# Gallus gallus CLIC2, Chloride intracellular channel protein [A0A8V0YJY3]

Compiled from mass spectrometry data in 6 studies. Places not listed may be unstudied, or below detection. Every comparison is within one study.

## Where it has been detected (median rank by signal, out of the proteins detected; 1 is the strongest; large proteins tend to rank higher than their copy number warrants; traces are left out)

• DT40 cells  no. 210 of 5100 (2 studies, 210 to 220)
• bursa of Fabricius (Gallus gallus with Reticuloendotheliosis virus)  no. 760 of 5600 (1 study)
• liver  no. 1500 of 5300 (1 study)
• brain  no. 3400 of 6300 (1 study)
• chondrogenic micromass culture  no. 3500 of 5900 (1 study)

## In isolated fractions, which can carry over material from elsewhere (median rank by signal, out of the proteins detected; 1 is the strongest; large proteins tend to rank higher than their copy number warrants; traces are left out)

• DT40 cells, chromatin  no. 210 of 4200 (1 study)

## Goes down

• chondrogenic micromass cultures from chicken embryonic limb bud chondroprogenitor cells; day 6 vs day 1 of chondrogenic culture: 2.3× (n=3)